## Caenorhabditis elegans tli-1 – ToLlIp homolog

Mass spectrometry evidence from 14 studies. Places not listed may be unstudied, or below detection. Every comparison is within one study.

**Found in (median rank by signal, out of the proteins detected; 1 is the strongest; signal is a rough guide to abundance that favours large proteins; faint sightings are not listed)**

- dauer larva	rank 930 of 3100 (1 study)
- larva	rank 1500 of 3300 (1 study)
- whole organism	rank 1800 of 4300 (4 studies, 1600 to 2000)
- whole animal	rank 2700 of 4300 (3 studies, 1400 to 3700)
- whole body	rank 3100 of 5100 (3 studies, 3000 to 3100)
- young adult	rank 3600 of 5400 (1 study)

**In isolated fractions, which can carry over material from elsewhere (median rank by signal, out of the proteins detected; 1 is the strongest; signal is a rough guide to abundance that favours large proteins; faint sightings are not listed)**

- whole-animal lysate, soluble fraction	rank 1100 of 4000 (1 study)

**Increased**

- whole L1 larvae of Caenorhabditis elegans (wild type N2); UV-B (60 mJ/cm2, 6 h) vs mock treatment: 2.1x (n=5)
- whole L1 larvae of Caenorhabditis elegans lin-52(n771) mutants; UV-B (60 mJ/cm2, 6 h) vs mock treatment: 1.7x (n=5)
- whole adult Caenorhabditis elegans worms fed E. coli HT115; adult day 12 vs adult day 2, both control RNAi: 1.5x (n=5)

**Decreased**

- whole daf-2(e1370) mutant Caenorhabditis elegans larvae; L3 larvae (exiting dauer) vs dauer larvae: 3.2x (n=3)
- insoluble fraction of lysate from non-synchronized hsp-17 deletion Caenorhabditis elegans heated at 37 °C; added Sip1 vs no added chaperone: 4.4x (n=4)